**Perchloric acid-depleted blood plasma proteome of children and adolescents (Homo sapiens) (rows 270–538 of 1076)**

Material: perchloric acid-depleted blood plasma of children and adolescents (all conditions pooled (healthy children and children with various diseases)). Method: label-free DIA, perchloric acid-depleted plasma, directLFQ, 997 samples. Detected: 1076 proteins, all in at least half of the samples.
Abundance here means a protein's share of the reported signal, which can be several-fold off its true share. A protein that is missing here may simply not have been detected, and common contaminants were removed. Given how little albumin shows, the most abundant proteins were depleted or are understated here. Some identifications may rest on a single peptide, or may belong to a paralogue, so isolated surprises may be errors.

- CDHR2 – Cadherin-related family member 2 [Q9BYE9]  62 ppm
- LEAP2 – Liver-expressed antimicrobial peptide 2 [Q969E1]  61 ppm
- LTBP1 – Latent-transforming growth factor beta-binding protein 1 [Q14766]  61 ppm
- C1QA – Complement C1q subcomponent subunit A [P02745]  60 ppm
- THY1 – Thy-1 membrane glycoprotein [P04216]  60 ppm
- CCDC126 – Coiled-coil domain-containing protein 126 [Q96EE4]  60 ppm
- ITGB1 – Integrin beta-1 [P05556]  58 ppm
- RNASE6 – Ribonuclease K6 [Q93091]  58 ppm
- MXRA5 – Matrix-remodeling-associated protein 5 [Q9NR99]  58 ppm
- SAMD9L – Sterile alpha motif domain-containing protein 9-like [Q8IVG5]  58 ppm
- H1-2 – Histone H1.2 [P16403]  57 ppm
- CTRB2 – Chymotrypsinogen B2 [Q6GPI1]  57 ppm
- IGFBP7 – Insulin-like growth factor-binding protein 7 [Q16270]  57 ppm
- C7 – Complement component C7 [P10643]  56 ppm
- SDC4 – Syndecan-4 [P31431]  55 ppm
- MADCAM1 – Mucosal addressin cell adhesion molecule 1 [Q13477]  55 ppm
- IGHV4-59 – Immunoglobulin heavy variable 4-59 [P01825]  55 ppm
- LRRC4B – Leucine-rich repeat-containing protein 4B [Q9NT99]  54 ppm
- APOL1 – Apolipoprotein L1 [O14791]  54 ppm
- GSN – Gelsolin [P06396]  53 ppm
- ADGRL4 – Adhesion G protein-coupled receptor L4 [Q9HBW9]  53 ppm
- IGLV1-47 – Immunoglobulin lambda variable 1-47 [P01700]  52 ppm
- COL4A2 – Collagen alpha-2(IV) chain [P08572]  51 ppm
- PGLYRP2 – N-acetylmuramoyl-L-alanine amidase [Q96PD5]  51 ppm
- C4BPB – C4b-binding protein beta chain [P20851]  51 ppm
- CFD – Complement factor D [P00746]  51 ppm
- IL13RA1 – Interleukin-13 receptor subunit alpha-1 [P78552]  51 ppm
- ALPL – Alkaline phosphatase, tissue-nonspecific isozyme [P05186]  50 ppm
- CXCL16 – C-X-C motif chemokine 16 [Q9H2A7]  50 ppm
- IGLV8-61 – Immunoglobulin lambda variable 8-61 [A0A075B6I0]  50 ppm
- SLC38A10 – Solute carrier family 38 member 10 [Q9HBR0]  50 ppm
- IGLV3-21 – Immunoglobulin lambda variable 3-21 [P80748]  50 ppm
- KRT8 – Keratin, type II cytoskeletal 8 [P05787]  50 ppm
- IGHV1-18 – Immunoglobulin heavy variable 1-18 [A0A0C4DH31]  49 ppm
- SFRP4 – Secreted frizzled-related protein 4 [Q6FHJ7]  48 ppm
- IL18BP – Interleukin-18-binding protein [O95998]  48 ppm
- PROS1 – Vitamin K-dependent protein S [P07225]  47 ppm
- CDON – Cell adhesion molecule-related/down-regulated by oncogenes [Q4KMG0]  47 ppm
- SOD1 – Superoxide dismutase [Cu-Zn] [P00441]  47 ppm
- FABP5 – Fatty acid-binding protein 5 [Q01469]  47 ppm
- IGKV2D-28 – Immunoglobulin kappa variable 2D-28 [P01615]  47 ppm
- PON1 – Serum paraoxonase/arylesterase 1 [P27169]  46 ppm
- C9 – Complement component C9 [P02748]  46 ppm
- IGHV3-7 – Immunoglobulin heavy variable 3-7 [P01780]  45 ppm
- TNC – Tenascin [P24821]  45 ppm
- FCGR2A – Low affinity immunoglobulin gamma Fc region receptor II-a [P12318]  44 ppm
- HSPG2 – Basement membrane-specific heparan sulfate proteoglycan core protein [P98160]  44 ppm
- PCDH9 – Protocadherin-9 [Q9HC56]  43 ppm
- LYPD3 – Ly6/PLAUR domain-containing protein 3 [O95274]  43 ppm
- ACTG1 – Actin, cytoplasmic 2 [P63261]  43 ppm
- P0DOX5 – Immunoglobulin gamma-1 heavy chain  43 ppm
- UBE2O – (E3-independent) E2 ubiquitin-conjugating enzyme [Q9C0C9]  42 ppm
- IGFALS – Insulin-like growth factor-binding protein complex acid labile subunit [P35858]  42 ppm
- IGLV3-19 – Immunoglobulin lambda variable 3-19 [P01714]  40 ppm
- IGLC3 – Immunoglobulin lambda constant 3 [P0DOY3]  40 ppm
- GRN – Progranulin [P28799]  40 ppm
- GUCA2A – Guanylin [Q02747]  40 ppm
- COLEC12 – Collectin-12 [Q5KU26]  40 ppm
- TYRO3 – Tyrosine-protein kinase receptor TYRO3 [Q06418]  40 ppm
- SSC5D – Soluble scavenger receptor cysteine-rich domain-containing protein SSC5D [A1L4H1]  40 ppm
- CD86 – T-lymphocyte activation antigen CD86 [P42081]  39 ppm
- EFEMP1 – EGF-containing fibulin-like extracellular matrix protein 1 [Q12805]  39 ppm
- SCGB3A1 – Secretoglobin family 3A member 1 [Q96QR1]  39 ppm
- EFCAB5 – EF-hand calcium-binding domain-containing protein 5 [A4FU69]  39 ppm
- MENT – Protein MENT [Q9BUN1]  38 ppm
- C1QB – Complement C1q subcomponent subunit B [P02746]  38 ppm
- ERVMER34-1 – Endogenous retroviral envelope protein HEMO [Q9H9K5]  38 ppm
- INAFM2 – Putative transmembrane protein INAFM2 [P0DMQ5]  38 ppm
- DMKN – Dermokine [Q6E0U4]  38 ppm
- LRRC19 – Leucine-rich repeat-containing protein 19 [Q9H756]  38 ppm
- IGKV1-5 – Immunoglobulin kappa variable 1-5 [P01602]  37 ppm
- LIFR – Leukemia inhibitory factor receptor [P42702]  37 ppm
- PTPRG – Receptor-type tyrosine-protein phosphatase gamma [P23470]  37 ppm
- LCAT – Phosphatidylcholine-sterol acyltransferase [P04180]  37 ppm
- RBP4 – Retinol-binding protein 4 [P02753]  37 ppm
- SUSD5 – Sushi domain-containing protein 5 [O60279]  37 ppm
- IGHV3-49 – Immunoglobulin heavy variable 3-49 [A0A0A0MS15]  37 ppm
- PRAP1 – Proline-rich acidic protein 1 [Q96NZ9]  37 ppm
- FGFR2 – Fibroblast growth factor receptor 2 [P21802]  36 ppm
- RNASET2 – Ribonuclease T2 [O00584]  36 ppm
- LTBP2 – Latent-transforming growth factor beta-binding protein 2 [Q14767]  36 ppm
- MCAM – Cell surface glycoprotein MUC18 [P43121]  36 ppm
- B3GNT2 – N-acetyllactosaminide beta-1,3-N-acetylglucosaminyltransferase 2 [Q9NY97]  36 ppm
- C6 – Complement component C6 [P13671]  36 ppm
- GP2 – Pancreatic secretory granule membrane major glycoprotein GP2 [P55259]  35 ppm
- IL7R – Interleukin-7 receptor subunit alpha [P16871]  35 ppm
- CAST – Calpastatin [P20810]  35 ppm
- MUC1 – Mucin-1 [P15941]  35 ppm
- HEPACAM2 – HEPACAM family member 2 [A8MVW5]  34 ppm
- ST8SIA4 – CMP-N-acetylneuraminate-poly-alpha-2,8-sialyltransferase [Q92187]  34 ppm
- CD96 – T-cell surface protein tactile [P40200]  34 ppm
- CD320 – CD320 antigen [Q9NPF0]  34 ppm
- MMP14 – Matrix metalloproteinase-14 [P50281]  34 ppm
- SLAMF1 – Signaling lymphocytic activation molecule [Q13291]  33 ppm
- IGKV3D-20 – Immunoglobulin kappa variable 3D-20 [A0A0C4DH25]  33 ppm
- CLEC4M – C-type lectin domain family 4 member M [Q9H2X3]  33 ppm
- CD200R1 – Cell surface glycoprotein CD200 receptor 1 [Q8TD46]  33 ppm
- C1S – Complement C1s subcomponent [P09871]  33 ppm
- SDF4 – 45 kDa calcium-binding protein [Q9BRK5]  32 ppm
- CDC5L – Cell division cycle 5-like protein [Q99459]  32 ppm
- FGL2 – Fibroleukin [Q14314]  32 ppm
- KLK1 – Kallikrein-1 [P06870]  32 ppm
- GHR – Growth hormone receptor [P10912]  31 ppm
- PF4V1 – Platelet factor 4 variant [P10720]  31 ppm
- GLRX – Glutaredoxin-1 [P35754]  31 ppm
- EMCN – Endomucin [Q9ULC0]  31 ppm
- C1QC – Complement C1q subcomponent subunit C [P02747]  31 ppm
- LILRA1 – Leukocyte immunoglobulin-like receptor subfamily A member 1 [O75019]  31 ppm
- IFNAR1 – Interferon alpha/beta receptor 1 [P17181]  31 ppm
- P0DOX2 – Immunoglobulin alpha-2 heavy chain  30 ppm
- PIGR – Polymeric immunoglobulin receptor [P01833]  30 ppm
- TREML2 – Trem-like transcript 2 protein [Q5T2D2]  30 ppm
- ING2 – Inhibitor of growth protein 2 [Q9H160]  30 ppm
- PRNP – Major prion protein [P04156]  29 ppm
- CAMP – Cathelicidin antimicrobial peptide [P49913]  29 ppm
- NECTIN3 – Nectin-3 [Q9NQS3]  29 ppm
- RIDA – 2-iminobutanoate/2-iminopropanoate deaminase [P52758]  29 ppm
- HMCN2 – Hemicentin-2 [Q8NDA2]  29 ppm
- TNXB – Tenascin-X [P22105]  28 ppm
- NBL1 – Neuroblastoma suppressor of tumorigenicity 1 [P41271]  28 ppm
- MYH2 – Myosin-2 [Q9UKX2]  28 ppm
- VGF – Neurosecretory protein VGF [O15240]  28 ppm
- IGLV3-1 – Immunoglobulin lambda variable 3-1 [P01715]  27 ppm
- KRTDAP – Keratinocyte differentiation-associated protein [P60985]  27 ppm
- BTD – Biotinidase [P43251]  27 ppm
- CD46 – Membrane cofactor protein [P15529]  27 ppm
- MYRF – Myelin regulatory factor [Q9Y2G1]  27 ppm
- CADM2 – Cell adhesion molecule 2 [Q8N3J6]  27 ppm
- SMPDL3A – Cyclic GMP-AMP phosphodiesterase SMPDL3A [Q92484]  27 ppm
- SUSD1 – Sushi domain-containing protein 1 [Q6UWL2]  26 ppm
- THBS1 – Thrombospondin-1 [P07996]  26 ppm
- TXNDC15 – Thioredoxin domain-containing protein 15 [Q96J42]  26 ppm
- OSTM1 – Osteopetrosis-associated transmembrane protein 1 [Q86WC4]  26 ppm
- LOX – Protein-lysine 6-oxidase [P28300]  26 ppm
- C4A – Complement C4-A [P0C0L4]  25 ppm
- ART4 – Ecto-ADP-ribosyltransferase 4 [Q93070]  25 ppm
- CAVIN2 – Caveolae-associated protein 2 [O95810]  25 ppm
- CD5L – CD5 antigen-like [O43866]  25 ppm
- N4BP2L2 – NEDD4-binding protein 2-like 2 [Q92802]  25 ppm
- CCL18 – C-C motif chemokine 18 [P55774]  25 ppm
- CD226 – CD226 antigen [Q15762]  25 ppm
- IL1RL1 – Interleukin-1 receptor-like 1 [Q01638]  25 ppm
- HYI – Putative hydroxypyruvate isomerase [Q5T013]  25 ppm
- CPB2 – Carboxypeptidase B2 [Q96IY4]  24 ppm
- COLEC10 – Collectin-10 [Q9Y6Z7]  24 ppm
- CD58 – Lymphocyte function-associated antigen 3 [P19256]  24 ppm
- SRCAP – Helicase SRCAP [Q6ZRS2]  24 ppm
- C8B – Complement component C8 beta chain [P07358]  24 ppm
- CFHR1 – Complement factor H-related protein 1 [Q03591]  24 ppm
- CTSG – Cathepsin G [P08311]  24 ppm
- CEP104 – Centrosomal protein of 104 kDa [O60308]  23 ppm
- H1-4 – Histone H1.4 [P10412]  23 ppm
- DAG1 – Dystroglycan 1 [Q14118]  23 ppm
- SERPINF1 – Pigment epithelium-derived factor [P36955]  23 ppm
- IGF2 – Insulin-like growth factor 2 [P01344]  23 ppm
- SPTBN4 – Spectrin beta chain, non-erythrocytic 4 [Q9H254]  23 ppm
- TRIM58 – E3 ubiquitin-protein ligase TRIM58 [Q8NG06]  23 ppm
- NOTCH2 – Neurogenic locus notch homolog protein 2 [Q04721]  22 ppm
- H1-5 – Histone H1.5 [P16401]  22 ppm
- SLC39A14 – Metal cation symporter ZIP14 [Q15043]  22 ppm
- ZYX – Zyxin [Q15942]  22 ppm
- F12 – Coagulation factor XII [P00748]  22 ppm
- FBN1 – Fibrillin-1 [P35555]  22 ppm
- P0DOX4 – Immunoglobulin epsilon heavy chain  21 ppm
- PSMB1 – Proteasome subunit beta type-1 [P20618]  21 ppm
- SPARC – SPARC [P09486]  21 ppm
- COL3A1 – Collagen alpha-1(III) chain [P02461]  21 ppm
- NFKB2 – Nuclear factor NF-kappa-B p100 subunit [Q00653]  21 ppm
- PRRT3 – Proline-rich transmembrane protein 3 [Q5FWE3]  21 ppm
- DSP – Desmoplakin [P15924]  21 ppm
- LILRB5 – Leukocyte immunoglobulin-like receptor subfamily B member 5 [O75023]  21 ppm
- INHBC – Inhibin beta C chain [P55103]  21 ppm
- ITGA7 – Integrin alpha-7 [Q13683]  21 ppm
- IGLV2-8 – Immunoglobulin lambda variable 2-8 [P01709]  21 ppm
- TMEM25 – Transmembrane protein 25 [Q86YD3]  20 ppm
- KIAA1549 – UPF0606 protein KIAA1549 [Q9HCM3]  20 ppm
- CEACAM6 – Cell adhesion molecule CEACAM6 [P40199]  20 ppm
- MGP – Matrix Gla protein [P08493]  20 ppm
- SLPI – Antileukoproteinase [P03973]  20 ppm
- HBG1 – Hemoglobin subunit gamma-1 [P69891]  20 ppm
- PI3 – Elafin [P19957]  20 ppm
- CBLN2 – Cerebellin-2 [Q8IUK8]  20 ppm
- CSF2RA – Granulocyte-macrophage colony-stimulating factor receptor subunit alpha [P15509]  20 ppm
- HAL – Histidine ammonia-lyase [P42357]  19 ppm
- IL2RA – Interleukin-2 receptor subunit alpha [P01589]  19 ppm
- PZP – Pregnancy zone protein [P20742]  19 ppm
- ITIH3 – Inter-alpha-trypsin inhibitor heavy chain H3 [Q06033]  19 ppm
- DSPP – Dentin sialophosphoprotein [Q9NZW4]  19 ppm
- RECK – Reversion-inducing cysteine-rich protein with Kazal motifs [O95980]  19 ppm
- FCGBP – IgGFc-binding protein [Q9Y6R7]  19 ppm
- PSAP – Prosaposin [P07602]  19 ppm
- DMBT1 – Scavenger receptor cysteine-rich domain-containing protein DMBT1 [Q9UGM3]  18 ppm
- ASGR2 – Asialoglycoprotein receptor 2 [P07307]  18 ppm
- IGHD – Immunoglobulin heavy constant delta [P01880]  18 ppm
- TCTN3 – Tectonic-3 [Q6NUS6]  18 ppm
- IGHV3-64D – Immunoglobulin heavy variable 3-64D [A0A0J9YX35]  18 ppm
- OAF – Out at first protein homolog [Q86UD1]  18 ppm
- GNS – N-acetylglucosamine-6-sulfatase [P15586]  18 ppm
- IGF1 – Insulin-like growth factor 1 [P05019]  18 ppm
- F9 – Coagulation factor IX [P00740]  18 ppm
- SHISA5 – Protein shisa-5 [Q8N114]  18 ppm
- MGAT3 – Beta-1,4-mannosyl-glycoprotein 4-beta-N-acetylglucosaminyltransferase [Q09327]  18 ppm
- SLC39A10 – Zinc transporter ZIP10 [Q9ULF5]  17 ppm
- NPTN – Neuroplastin [Q9Y639]  17 ppm
- FAS – Tumor necrosis factor receptor superfamily member 6 [P25445]  17 ppm
- IGFBP5 – Insulin-like growth factor-binding protein 5 [P24593]  17 ppm
- PRTN3 – Myeloblastin [P24158]  17 ppm
- CTSB – Cathepsin B [P07858]  17 ppm
- APLP1 – Amyloid beta precursor like protein 1 [P51693]  17 ppm
- SH3BGRL2 – SH3 domain-binding glutamic acid-rich-like protein 2 [Q9UJC5]  17 ppm
- SELE – E-selectin [P16581]  16 ppm
- DNER – Delta and Notch-like epidermal growth factor-related receptor [Q8NFT8]  16 ppm
- F11R – Junctional adhesion molecule A [Q9Y624]  16 ppm
- TTC36 – Tetratricopeptide repeat protein 36 [A6NLP5]  16 ppm
- NCAM2 – Neural cell adhesion molecule 2 [O15394]  16 ppm
- SCG5 – Neuroendocrine protein 7B2 [P05408]  16 ppm
- ADGRE5 – Adhesion G protein-coupled receptor E5 [P48960]  16 ppm
- IGLV2-18 – Immunoglobulin lambda variable 2-18 [A0A075B6J9]  16 ppm
- CALD1 – Caldesmon [Q05682]  16 ppm
- SULF2 – Extracellular sulfatase Sulf-2 [Q8IWU5]  15 ppm
- MASP1 – Mannan-binding lectin serine protease 1 [P48740]  15 ppm
- ITPR1 – Inositol 1,4,5-trisphosphate-gated calcium channel ITPR1 [Q14643]  15 ppm
- ATP1A4 – Sodium/potassium-transporting ATPase subunit alpha-4 [Q13733]  15 ppm
- SDC1 – Syndecan-1 [P18827]  15 ppm
- GPX3 – Glutathione peroxidase 3 [P22352]  15 ppm
- PTPRN – Receptor-type tyrosine-protein phosphatase-like N [Q16849]  15 ppm
- GFRA2 – GDNF family receptor alpha-2 [O00451]  15 ppm
- HYOU1 – Hypoxia up-regulated protein 1 [Q9Y4L1]  15 ppm
- IGKV2D-24/IGKV2-24 – Probable non-functional immunoglobulin kappa variable 2D-24 [A0A075B6R9]  15 ppm
- SAA2 – Serum amyloid A-2 protein [P0DJI9]  15 ppm
- LMAN2 – Vesicular integral-membrane protein VIP36 [Q12907]  15 ppm
- BSG – Basigin [P35613]  15 ppm
- MILR1 – Allergin-1 [Q7Z6M3]  15 ppm
- IGHV6-1 – Immunoglobulin heavy variable 6-1 [A0A0B4J1U7]  15 ppm
- PRSS23 – Serine protease 23 [O95084]  14 ppm
- OPCML – Opioid-binding protein/cell adhesion molecule [Q14982]  14 ppm
- C8G – Complement component C8 gamma chain [P07360]  14 ppm
- KITLG – Kit ligand [P21583]  14 ppm
- CSPG5 – Chondroitin sulfate proteoglycan 5 [O95196]  14 ppm
- LOXL1 – Lysyl oxidase homolog 1 [Q08397]  14 ppm
- IGKV3D-15 – Immunoglobulin kappa variable 3D-15 [A0A087WSY6]  14 ppm
- SELPLG – P-selectin glycoprotein ligand 1 [Q14242]  14 ppm
- AGRN – Agrin [O00468]  14 ppm
- MUC20 – Mucin-20 [Q8N307]  14 ppm
- GGCT – Gamma-glutamylcyclotransferase [O75223]  14 ppm
- FOLR2 – Folate receptor beta [P14207]  14 ppm
- CNTN1 – Contactin-1 [Q12860]  14 ppm
- IGFBP4 – Insulin-like growth factor-binding protein 4 [P22692]  14 ppm
- TMEM248 – Transmembrane protein 248 [Q9NWD8]  14 ppm
- IGLL1 – Immunoglobulin lambda-like polypeptide 1 [P15814]  13 ppm
- THSD1 – Thrombospondin type-1 domain-containing protein 1 [Q9NS62]  13 ppm
- S100P – Protein S100-P [P25815]  13 ppm
- MATN3 – Matrilin-3 [O15232]  13 ppm
- BCAN – Brevican core protein [Q96GW7]  13 ppm
- MANF – Mesencephalic astrocyte-derived neurotrophic factor [P55145]  13 ppm
- IGHV3-35 – Probable non-functional immunoglobulin heavy variable 3-35 [A0A0C4DH35]  13 ppm
- SRL – Sarcalumenin [Q86TD4]  13 ppm
- IGLV2-11 – Immunoglobulin lambda variable 2-11 [P01706]  13 ppm
- IGHV1-24 – Immunoglobulin heavy variable 1-24 [A0A0C4DH33]  13 ppm
- IGLV2-23 – Immunoglobulin lambda variable 2-23 [P01705]  13 ppm
- C8A – Complement component C8 alpha chain [P07357]  13 ppm
- CD34 – Hematopoietic progenitor cell antigen CD34 [P28906]  13 ppm
- CD14 – Monocyte differentiation antigen CD14 [P08571]  13 ppm
- ARMH4 – Armadillo-like helical domain-containing protein 4 [Q86TY3]  13 ppm
- CD33 – Myeloid cell surface antigen CD33 [P20138]  13 ppm
- CD300A – CMRF35-like molecule 8 [Q9UGN4]  13 ppm
- ADAMTSL4 – ADAMTS-like protein 4 [Q6UY14]  13 ppm
- IGHV2-70D – Immunoglobulin heavy variable 2-70D [A0A0C4DH43]  13 ppm
- ADGRB3 – Adhesion G protein-coupled receptor B3 [O60242]  13 ppm